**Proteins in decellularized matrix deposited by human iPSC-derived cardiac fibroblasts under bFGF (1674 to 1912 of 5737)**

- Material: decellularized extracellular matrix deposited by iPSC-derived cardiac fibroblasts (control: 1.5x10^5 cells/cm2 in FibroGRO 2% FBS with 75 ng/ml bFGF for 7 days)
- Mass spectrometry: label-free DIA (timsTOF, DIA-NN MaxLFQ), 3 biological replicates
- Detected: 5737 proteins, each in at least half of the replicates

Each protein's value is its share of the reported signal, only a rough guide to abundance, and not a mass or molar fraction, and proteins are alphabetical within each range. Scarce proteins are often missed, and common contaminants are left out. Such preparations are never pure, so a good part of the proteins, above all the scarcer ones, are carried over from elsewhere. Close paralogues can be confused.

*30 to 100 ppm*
gene name	name
AAK1	AP2-associated protein kinase 1
AARS1	Alanine--tRNA ligase, cytoplasmic
ABLIM3	Actin-binding LIM protein 3
ADAMTS12	A disintegrin and metalloproteinase with thrombospondin motifs 12
AFAP1	Actin filament-associated protein 1
AGPS	Alkyldihydroxyacetonephosphate synthase, peroxisomal
ALDH3A2	Aldehyde dehydrogenase family 3 member A2
ANO10	Anoctamin-10
ANP32B	Acidic leucine-rich nuclear phosphoprotein 32 family member B
APOBEC3C	DNA dC->dU-editing enzyme APOBEC-3C
AQR	RNA helicase aquarius
ARG1	Arginase-1
ARMCX3	Armadillo repeat-containing X-linked protein 3
ARSJ	Arylsulfatase J
ATL2	Atlastin-2
ATP6V0C	V-type proton ATPase 16 kDa proteolipid subunit c
ATP6V1D	V-type proton ATPase subunit D
ATXN2	Ataxin-2
B3GAT3	Galactosylgalactosylxylosylprotein 3-beta-glucuronosyltransferase 3
BAG6	Large proline-rich protein BAG6
BCAP29	B-cell receptor-associated protein 29
BNIP1	Vesicle transport protein SEC20
BRD4	Bromodomain-containing protein 4
CALU	Calumenin
CCDC9	Coiled-coil domain-containing protein 9
CD81	CD81 antigen
CDC23	Cell division cycle protein 23 homolog
CDH2	Cadherin-2
CFAP20	Cilia- and flagella-associated protein 20
CHAMP1	Chromosome alignment-maintaining phosphoprotein 1
CHID1	Chitinase domain-containing protein 1
CHMP5	Charged multivesicular body protein 5
CLDN11	Claudin-11
CLIC6/CLIC5	Chloride intracellular channel protein 6
CPN1	Carboxypeptidase N catalytic chain
CPSF2	Cleavage and polyadenylation specificity factor subunit 2
CPXM1	Probable carboxypeptidase X1
CSDE1	Cold shock domain-containing protein E1
CUL2	Cullin-2
DAPK3	Death-associated protein kinase 3
DBT	Lipoamide acyltransferase component of branched-chain alpha-keto acid dehydrogenase complex, mitochondrial
DCTN4	Dynactin subunit 4
DDX23	Probable ATP-dependent RNA helicase DDX23
DDX24	ATP-dependent RNA helicase DDX24
DDX49	Probable ATP-dependent RNA helicase DDX49
DDX51	ATP-dependent RNA helicase DDX51
DHX37	Probable ATP-dependent RNA helicase DHX37
DIAPH1	Protein diaphanous homolog 1
DNAJB11	DnaJ homolog subfamily B member 11
DNAJC10	DnaJ homolog subfamily C member 10
DNAJC3	DnaJ homolog subfamily C member 3
ECPAS	Proteasome adapter and scaffold protein ECM29
EDC4	Enhancer of mRNA-decapping protein 4
EFEMP1	EGF-containing fibulin-like extracellular matrix protein 1
EI24	Etoposide-induced protein 2.4 homolog
EIF2D	Eukaryotic translation initiation factor 2D
EIF4E	Eukaryotic translation initiation factor 4E
ELP3	Elongator complex protein 3
EMC6	ER membrane protein complex subunit 6
EMC7	Endoplasmic reticulum membrane protein complex subunit 7
ENDOD1	Endonuclease domain-containing 1 protein
EPB41/EPB41L3	Protein 4.1
ERP29	Endoplasmic reticulum resident protein 29
ESD	S-formylglutathione hydrolase
ESYT2	Extended synaptotagmin-2
EXOSC4	Exosome complex component RRP41
FAT1	Protocadherin Fat 1
FCF1	rRNA-processing protein FCF1 homolog
FGF5	Fibroblast growth factor 5
FHL2	Four and a half LIM domains protein 2
FIS1	Mitochondrial fission 1 protein
FKBP5	Peptidyl-prolyl cis-trans isomerase FKBP5
GADD45GIP1	Large ribosomal subunit protein mL64
GALE	UDP-glucose 4-epimerase
GFPT2	Glutamine--fructose-6-phosphate aminotransferase [isomerizing] 2
GLI2	Zinc finger protein GLI2
GLRX3	Glutaredoxin-3
GMPS	GMP synthase [glutamine-hydrolyzing]
GNA12	Guanine nucleotide-binding protein subunit alpha-12
GNB4	Guanine nucleotide-binding protein subunit beta-4
GOLGA2	Golgin subfamily A member 2
GOLPH3	Golgi phosphoprotein 3
GOSR1	Golgi SNAP receptor complex member 1
GSPT1/GSPT2	Eukaryotic peptide chain release factor GTP-binding subunit ERF3A
GSR	Glutathione reductase, mitochondrial
GSTP1	Glutathione S-transferase P
HMG20A	High mobility group protein 20A
HMOX2	Heme oxygenase 2
HS2ST1	Heparan sulfate 2-O-sulfotransferase 1
HSP90AA2P	Heat shock protein HSP 90-alpha A2
HSP90AB4P	Putative heat shock protein HSP 90-beta 4
IRF2BP2	Interferon regulatory factor 2-binding protein 2
ITGAV	Integrin alpha-V
JPT2	Jupiter microtubule associated homolog 2
KANK2	KN motif and ankyrin repeat domain-containing protein 2
KDM1A	Lysine-specific histone demethylase 1A
KIDINS220	Kinase D-interacting substrate of 220 kDa
KIF7	Kinesin-like protein KIF7
KRAS	GTPase KRas
LANCL1	Glutathione S-transferase LANCL1
LARP1	La-related protein 1
LRCH1	Leucine-rich repeat and calponin homology domain-containing protein 1
LRRC40	Leucine-rich repeat-containing protein 40
LRRC57	Leucine-rich repeat-containing protein 57
MCM5	DNA replication licensing factor MCM5
MGAT1	Alpha-1,3-mannosyl-glycoprotein 2-beta-N-acetylglucosaminyltransferase
MRPL14	Large ribosomal subunit protein uL14m
MRPL15	Large ribosomal subunit protein uL15m
MRPL17	Large ribosomal subunit protein bL17m
MRPL19	Large ribosomal subunit protein bL19m
MRPL24	Large ribosomal subunit protein uL24m
MRPL37	Large ribosomal subunit protein mL37
MRPL41	Large ribosomal subunit protein mL41
MRPL47	Large ribosomal subunit protein uL29m
MRPL49	Large ribosomal subunit protein mL49
MRPL55	Large ribosomal subunit protein mL55
MRPS11	Small ribosomal subunit protein uS11m
MRPS21	Small ribosomal subunit protein bS21m
MRPS22	Small ribosomal subunit protein mS22
MRPS27	Small ribosomal subunit protein mS27
MTREX	Exosome RNA helicase MTR4
MYH11	Myosin-11
MYO1E	Unconventional myosin-Ie
NAA15	N-alpha-acetyltransferase 15, NatA auxiliary subunit
NAA16/NAA15	N-alpha-acetyltransferase 16, NatA auxiliary subunit
NAGK	N-acetyl-D-glucosamine kinase
NDUFA6	NADH dehydrogenase [ubiquinone] 1 alpha subcomplex subunit 6
NEK7	Serine/threonine-protein kinase Nek7
NME3	Nucleoside diphosphate kinase 3
NOG	Noggin
NOP10	H/ACA ribonucleoprotein complex subunit 3
NOTCH2	Neurogenic locus notch homolog protein 2
OCIAD2	OCIA domain-containing protein 2
OLA1	Obg-like ATPase 1
OSBPL8	Oxysterol-binding protein-related protein 8
PACSIN3	Protein kinase C and casein kinase substrate in neurons protein 3
PAFAH1B3	Platelet-activating factor acetylhydrolase IB subunit alpha1
PDAP1	28 kDa heat- and acid-stable phosphoprotein
PDHX	Pyruvate dehydrogenase protein X component, mitochondrial
PFDN6	Prefoldin subunit 6
PGAM1	Phosphoglycerate mutase 1
PGM3	Phosphoacetylglucosamine mutase
PHF14	PHD finger protein 14
PHIP	PH-interacting protein
PHLDB1	Pleckstrin homology-like domain family B member 1
PLIN3	Perilipin-3
PLRG1	Pleiotropic regulator 1
POLR2A	DNA-directed RNA polymerase II subunit RPB1
POLR2E	DNA-directed RNA polymerases I, II, and III subunit RPABC1
POM121C/POM121	Nuclear envelope pore membrane protein POM 121C
PPIH	Peptidyl-prolyl cis-trans isomerase H
PPME1	Protein phosphatase methylesterase 1
PREB	Guanine nucleotide-exchange factor SEC12
PRKRA	Interferon-inducible double-stranded RNA-dependent protein kinase activator A
PRPF4	U4/U6 small nuclear ribonucleoprotein Prp4
PRPF6	Pre-mRNA-processing factor 6
PSMA2	Proteasome subunit alpha type-2
PSMB3	Proteasome subunit beta type-3
PTCD3	Small ribosomal subunit protein mS39
PTGES3	Prostaglandin E synthase 3
PTRH2	Peptidyl-tRNA hydrolase 2, mitochondrial
PXN	Paxillin
PYCR2	Pyrroline-5-carboxylate reductase 2
RAB11B	Ras-related protein Rab-11B
RAD50	DNA repair protein RAD50
RAP1A	Ras-related protein Rap-1A
RBM17	Splicing factor 45
RBM25	RNA-binding protein 25
RBM39	RNA-binding protein 39
RFLNB	Refilin-B
RHOT1	Mitochondrial Rho GTPase 1
ROCK2	Rho-associated protein kinase 2
RPA1	Replication protein A 70 kDa DNA-binding subunit
RPF1	Ribosome production factor 1
RPS21	Small ribosomal subunit protein eS21
RRAS	Ras-related protein R-Ras
RSF1	Remodeling and spacing factor 1
SAFB2	Scaffold attachment factor B2
SART1	U4/U6.U5 tri-snRNP-associated protein 1
SCFD1	Sec1 family domain-containing protein 1
SDAD1	Protein SDA1 homolog
SDHB	Succinate dehydrogenase [ubiquinone] iron-sulfur subunit, mitochondrial
SDHC	Succinate dehydrogenase cytochrome b560 subunit, mitochondrial
SEC24A	Protein transport protein Sec24A
SEC24D	Protein transport protein Sec24D
SEC63	Translocation protein SEC63 homolog
SET	Protein SET
SF3B5	Splicing factor 3B subunit 5
SGPL1	Sphingosine-1-phosphate lyase 1
SH3BP1	SH3 domain-binding protein 1
SLIRP	SRA stem-loop-interacting RNA-binding protein, mitochondrial
SLTM	SAFB-like transcription modulator
SMARCB1	SWI/SNF-related matrix-associated actin-dependent regulator of chromatin subfamily B member 1
SMARCC2	SWI/SNF complex subunit SMARCC2
SMC4	Structural maintenance of chromosomes protein 4
SNX6	Sorting nexin-6
SORBS2	Sorbin and SH3 domain-containing protein 2
SORD	Sorbitol dehydrogenase
SRC	Proto-oncogene tyrosine-protein kinase Src
SRFBP1	Serum response factor-binding protein 1
SRI	Sorcin
SRP54	Signal recognition particle subunit SRP54
ST13	Hsc70-interacting protein
STAG2	Cohesin subunit SA-2
STC2	Stanniocalcin-2
SUPT16H	FACT complex subunit SPT16
SYNJ2	Synaptojanin-2
TBL1XR1	F-box-like/WD repeat-containing protein TBL1XR1
TCF20	Transcription factor 20
TIMM23	Mitochondrial import inner membrane translocase subunit Tim23
TLL2	Tolloid-like protein 2
TMCO1	Calcium load-activated calcium channel
TMEM126A	Transmembrane protein 126A
TMEM160	Transmembrane protein 160
TMEM214	Transmembrane protein 214
TMEM35A	Novel acetylcholine receptor chaperone
TMX3	Protein disulfide-isomerase TMX3
TPI1	Triosephosphate isomerase
TRMT112	Multifunctional methyltransferase subunit TRM112-like protein
TSR1	Pre-rRNA-processing protein TSR1 homolog
TUSC3	Dolichyl-diphosphooligosaccharide--protein glycosyltransferase subunit TUSC3
UBE2M	NEDD8-conjugating enzyme Ubc12
UBE2N	Ubiquitin-conjugating enzyme E2 N
UFL1	E3 UFM1-protein ligase 1
UFM1	Ubiquitin-fold modifier 1
UNC45A	Protein unc-45 homolog A
UPF1	Regulator of nonsense transcripts 1
USP10	Ubiquitin carboxyl-terminal hydrolase 10
UTP20	Small subunit processome component 20 homolog
VPS37B	Vacuolar protein sorting-associated protein 37B
VPS4A	Vacuolar protein sorting-associated protein 4A
VPS50	Syndetin
WASF2	Actin-binding protein WASF2
WBP11	WW domain-binding protein 11
WIZ	Protein Wiz
YTHDF3	YTH domain-containing family protein 3
ZC3HAV1	Zinc finger CCCH-type antiviral protein 1
ZCCHC9	Zinc finger CCHC domain-containing protein 9
ZNF326	DBIRD complex subunit ZNF326